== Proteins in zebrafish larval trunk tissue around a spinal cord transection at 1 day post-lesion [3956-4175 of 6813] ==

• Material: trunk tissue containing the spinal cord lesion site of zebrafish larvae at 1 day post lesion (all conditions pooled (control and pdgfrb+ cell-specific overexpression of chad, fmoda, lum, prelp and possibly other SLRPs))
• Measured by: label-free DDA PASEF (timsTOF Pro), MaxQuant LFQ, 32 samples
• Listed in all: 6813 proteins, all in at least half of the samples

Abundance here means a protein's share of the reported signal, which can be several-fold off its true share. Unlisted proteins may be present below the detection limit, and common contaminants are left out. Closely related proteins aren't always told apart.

gene_name	protein_name	amount (ppm)
tma7	Translation machinery-associated protein 7	22
zgc:103670	Kinesin-like protein	22
rps6ka6	Ribosomal protein S6 kinase alpha-6	22
dars2	Aspartyl-tRNA synthetase 2, mitochondrial	22
BX294434.1	Solute carrier family 41 member	22
mitd1	MIT, microtubule-interacting and transport, domain-containing 1	22
ece2b	Endothelin converting enzyme 2	22
gtf2b	General transcription factor TFIIB	22
si:ch1073-412h12.3	CCAAT enhancer-binding protein zeta	22
rbp7b	Retinol-binding protein 7b, cellular	22
appl2	Adaptor protein, phosphotyrosine interaction, PH domain and leucine zipper-containing 2	22
fam20b	Glycosaminoglycan xylosylkinase	21
cnot9	CCR4-NOT transcription complex subunit 9	21
lamtor1	Late endosomal/lysosomal adaptor and MAPK and MTOR activator 1	21
h2afy	Core histone macro-H2A	21
ubtfl	Upstream-binding transcription factor,-like	21
mphosph10	U3 small nucleolar ribonucleoprotein protein MPP10	21
ino80e	INO80 complex subunit E	21
kng1	Kininogen 1	21
CABZ01059390.1	Solute carrier family 25 member 10	21
gpcpd1	Glycerophosphocholine phosphodiesterase 1	21
usp34	Ubiquitinyl hydrolase 1	21
aatf	Apoptosis-antagonizing transcription factor	21
xrcc1	X-ray repair-complementing defective repair in Chinese hamster cells 1	21
clasp2	CLIP-associating protein 2	21
ufsp2	Ufm1-specific protease 2	21
yme1l1a	YME1-like 1a	21
nop10	H/ACA ribonucleoprotein complex subunit 3	21
uhrf1	E3 ubiquitin-protein ligase UHRF1	21
tspan31	Tetraspanin-31	21
crlf3	Cytokine receptor-like factor 3	21
ptgr2	15-oxoprostaglandin 13-reductase	21
ces2b	Carboxylesterase 2b	21
chaf1b	Chromatin assembly factor 1, subunit B	21
cd99l2	CD99 antigen-like protein 2	21
utp25	U3 small nucleolar RNA-associated protein 25 homolog	21
ints3	Integrator complex subunit 3	21
chd2	DNA helicase	21
pnpla6	Patatin-like phospholipase domain-containing 6	21
cnpy1	Protein canopy-1	21
top3b	DNA topoisomerase	21
ntd5	Apolipoprotein H	21
cdnf	Cerebral dopamine neurotrophic factor	21
slc27a4	Solute carrier family 27 member 4	21
mon2	Protein MON2 homolog	21
cpt1cb	Carnitine O-palmitoyltransferase	21
poglut2	Protein O-glucosyltransferase 2	21
kpna1	Karyopherin alpha 1 (importin alpha 5)	21
sypa	Synaptophysin a	21
cdc40	Cell division cycle 40 homolog (S. cerevisiae)	21
vps28	Vacuolar protein sorting-associated protein 28 homolog	21
tdg.1	Tdg protein	21
cplx2	Complexin 2	21
mbnl2	Muscleblind-like-splicing regulator 2	21
gatsl2	Cytosolic arginine sensor for mTORC1 subunit 2	21
msh2	DNA mismatch repair protein	21
uevld	Ubiquitin-conjugating enzyme E2 variant 3	21
reps1	RALBP1-associated Eps domain-containing 1	21
psmd5	26S proteasome non-ATPase regulatory subunit 5	21
engase	Cytosolic endo-beta-N-acetylglucosaminidase	21
si:dkeyp-89c11.2	Acyl-CoA thioesterase 14	21
cnot6a	Poly(A)-specific ribonuclease	21
entpd3	Ectonucleoside triphosphate diphosphohydrolase 3	21
lypla1	Lysophospholipase 1	21
ddx54	RNA helicase	21
qrsl1	Glutamyl-tRNA(Gln) amidotransferase subunit A, mitochondrial	21
cul1b	Cullin 1b	21
dnajb12a	DnaJ (Hsp40) homolog, subfamily B, member 12	21
alg5	Dolichyl-phosphate beta-glucosyltransferase	21
htt	Huntingtin	21
trappc2	Trafficking protein particle complex subunit 2	21
srp19	Signal recognition particle 19	21
smap1	Small ArfGAP 1	21
mipep	Mitochondrial intermediate peptidase	21
pla2g7	Platelet-activating factor acetylhydrolase	21
nadl1.1	Neural cell adhesion molecule L1.1	21
rtn1b	Reticulon	21
casp8	Caspase 8, apoptosis-related cysteine peptidase	21
aup1	Lipid droplet-regulating VLDL assembly factor AUP1	21
vrk3	VRK serine/threonine kinase 3	21
si:ch211-214j8.1	N-acetylated alpha-linked acidic dipeptidase-like 1	21
tpk1	Thiamine pyrophosphokinase	21
rbm14b	RNA-binding motif protein 14b	21
abcg2a	ATP-binding cassette, sub-family G (WHITE), member 2a	21
utp6	UTP6 small subunit processome component	21
prkcea	Protein kinase C	21
bdh2	Dehydrogenase/reductase SDR family member 6	21
si:dkey-8k3.2	Complement 4B (Chido blood group)	21
hacd2	Very-long-chain (3R)-3-hydroxyacyl-CoA dehydratase	21
dimt1l	rRNA adenine N(6)-methyltransferase	21
ppp1r8b	Protein phosphatase 1, regulatory subunit 8b	21
drap1	DR1-associated protein 1 (negative cofactor 2 alpha)	21
stx18	Syntaxin-18	21
baxa	BCL2-associated X, apoptosis regulator a	21
armt1	Damage-control phosphatase ARMT1	21
pald1	Paladin	21
ythdf2	YTH domain-containing family protein 2	21
muc5.2	Mucin 5.2	21
cyp2aa3	Cytochrome P450, family 2, subfamily AA, polypeptide 3	21
map7d3	Uncharacterized protein	21
c3a.3	Complement component c3a, duplicate 3	21
LOC553505	ATP-dependent RNA helicase DHX29	21
ddx27	RNA helicase	21
ppp4r2b	Serine/threonine-protein phosphatase 4 regulatory subunit 2-B	21
h1f0	H1.0 linker histone	21
trmt5	tRNA (guanine(37)-N(1))-methyltransferase	21
slit3	Slit homolog 3 (Drosophila)	20
clic5b	Chloride intracellular channel protein	20
anxa13l	Annexin	20
mthfd1l	Formyltetrahydrofolate synthetase	20
ncaph	Condensin complex subunit 2	20
mms19	MMS19 nucleotide excision repair protein homolog	20
aadac	Arylacetamide deacetylase	20
prpf18	Pre-mRNA-splicing factor 18	20
abcb5	ABC transporter B family member 5	20
ckmt2a	Creatine kinase	20
zpr1	ZPR1 zinc finger	20
ncapg2	Condensin-2 complex subunit G2	20
si:ch73-249k16.4	Sec1 family domain-containing 2	20
sorbs2b	Sorbin and SH3 domain-containing 2b	20
tyw1	S-adenosyl-L-methionine-dependent tRNA 4-demethylwyosine synthase TYW1	20
gtf2f2a	General transcription factor IIF subunit 2	20
larp4b	La ribonucleoprotein 4B	20
aarsd1	Alanyl-tRNA editing protein Aarsd1	20
pef1	Peflin	20
homer1b	Homer scaffold protein 1b	20
si:ch211-251f6.7	Fish-egg lectin-like precursor	20
med24	Mediator of RNA polymerase II transcription subunit 24	20
crnkl1	Crooked neck pre-mRNA-splicing factor 1	20
BX927294.1	Poly(ADP-ribose) glycohydrolase	20
prxl2b	Prostamide/prostaglandin F synthase	20
pon1	Paraoxonase	20
ythdf3	YTH N(6)-methyladenosine RNA-binding protein 3	20
myof	Myoferlin	20
trappc8	Trafficking protein particle complex 8	20
cdk9	Cyclin-dependent kinase 9	20
sdr39u1	Short chain dehydrogenase/reductase family 39U, member 1	20
tcerg1a	Transcription elongation regulator 1a (CA150)	20
trip11	Thyroid hormone receptor interactor 11	20
stab1	FEEL-1	20
pisd	Phosphatidylserine decarboxylase proenzyme, mitochondrial	20
rnaseh2b	Ribonuclease H2 subunit B	20
cyp2aa1	Cytochrome P450, family 2, subfamily AA, polypeptide 1	20
sra1	Steroid receptor RNA activator 1	20
tfip11	Tuftelin-interacting protein 11	20
eif4g3b	Eukaryotic translation initiation factor 4 gamma, 3b	20
ano5a	Anoctamin	20
rbm47	RNA-binding protein 47	20
pola1	DNA polymerase	20
hdhd1	Pseudouridine 5-phosphatase	20
LOC100001297	C2 domain-containing protein	20
fnbp1l	Formin-binding protein 1-like	20
nmd3	60S ribosomal export protein NMD3	20
pdpk1b	3-phosphoinositide-dependent protein kinase 1	20
aktip	AKT-interacting protein	20
pdxkb	Pyridoxal kinase	20
CABZ01028296.1	U6 snRNA-associated Sm-like protein LSm3	20
eif4e2rs1	Eukaryotic translation initiation factor 4E class II 2B	20
alpl	Alkaline phosphatase	20
si:ch73-22o12.1	Nectin cell adhesion molecule 3	20
chm	Rab proteins geranylgeranyltransferase component A	20
fam32al	Protein FAM32A-like	20
commd2	COMM domain-containing 2	20
napbb	N-ethylmaleimide-sensitive factor attachment protein, beta b	20
armh3	Armadillo-like helical domain-containing protein 3	20
lrrc8a	Leucine-rich repeat-containing 8 VRAC subunit Aa	20
naxd	ATP-dependent (S)-NAD(P)H-hydrate dehydratase	20
ptpra	Receptor-type tyrosine-protein phosphatase alpha	20
sh3kbp1	SH3-domain kinase-binding protein 1	20
zgc:112210	Phenazine biosynthesis-like protein domain-containing	20
trmt6	tRNA (adenine(58)-N(1))-methyltransferase non-catalytic subunit TRM6	20
rfc1	Replication factor C subunit 1	20
macrod1	Mono-ADP ribosylhydrolase 1	20
mycbp2	E3 ubiquitin-protein ligase MYCBP2	20
arhgef7a	Rho guanine nucleotide exchange factor (GEF) 7a	20
rbms2a	RNA-binding motif, single stranded-interacting protein 2a	20
zgc:55733		20
cetp	Cholesteryl ester transfer protein	20
mylkb	Myosin light chain kinase b	20
commd4	COMM domain-containing 4	20
zgc:77439	Flavin-containing monooxygenase	20
zgc:112982	Zgc:112982	20
lig1	DNA ligase	20
si:dkey-7o6.3	Amine oxidase	20
DKEY-226M8.1	Novel protein (Zgc:103692)	20
pold2	DNA polymerase delta subunit 2	20
mapre3b	Microtubule-associated protein, RP/EB family, member 3b	20
A0A0G2KYZ5	EHN domain-containing protein	20
sort1	Sortilin	20
dtd2	D-aminoacyl-tRNA deacylase 2	20
pofut2	Peptide-O-fucosyltransferase	20
snrpb2	Small nuclear ribonucleoprotein polypeptide B2	20
LOC100538038	Phospholipase A2 receptor 1	20
eny2	Transcription and mRNA export factor ENY2	20
iqgap3	IQ motif-containing GTPase-activating protein 3	20
arhgef7b	Rho guanine nucleotide exchange factor (GEF) 7b	20
nmnat1	Nicotinamide-nucleotide adenylyltransferase	19
mapre2	Microtubule-associated protein RP/EB family member 2	19
pycr3	Pyrroline-5-carboxylate reductase 3	19
man1b1	alpha-1,2-Mannosidase	19
mtor	Serine/threonine-protein kinase TOR	19
dcxr	Dicarbonyl/L-xylulose reductase	19
bag3	BCL2-associated athanogene 3	19
paip2b	Poly(A)-binding protein-interacting protein 2B	19
fam60al	SIN3-HDAC complex-associated factor,-like	19
klc1a	Kinesin light chain	19
birc5a	Baculoviral IAP repeat-containing 5a	19
scin	Adseverin	19
grhpra	Glyoxylate reductase/hydroxypyruvate reductase a	19
dhrs2	Dehydrogenase/reductase (SDR family) member 4	19
zgc:100906	Protein disulfide-isomerase	19
tsc22d1	TSC22 domain family, member 1	19
mapk8	Mitogen-activated protein kinase 8	19
naprt	Nicotinate phosphoribosyltransferase	19
abt1	Activator of basal transcription 1	19
abcc1	ATP-binding cassette, sub-family C (CFTR/MRP), member 1	19
rrp1	Ribosomal RNA-processing 1	19
golga3	Golgin A3	19
raph1b	Ras association (RalGDS/AF-6) and pleckstrin homology domains 1b	19
gabarapl2	GABA(A) receptor-associated protein-like 2	19